Lactate dehydrogenase D (LDHD), Macaca fascicularis

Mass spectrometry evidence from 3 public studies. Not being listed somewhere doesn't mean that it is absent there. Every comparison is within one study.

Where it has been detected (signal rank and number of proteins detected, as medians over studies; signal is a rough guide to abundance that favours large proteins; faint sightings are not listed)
- liver [#1600 of 4300 (1 study)]
- spinal cord [#3000 of 5200 (1 study)]
- cerebral cortex [#3400 of 5300 (1 study)]

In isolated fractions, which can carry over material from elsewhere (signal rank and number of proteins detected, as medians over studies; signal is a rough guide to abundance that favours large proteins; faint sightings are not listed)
- cerebral cortex, synaptosomes [#1200 of 7900 (1 study)]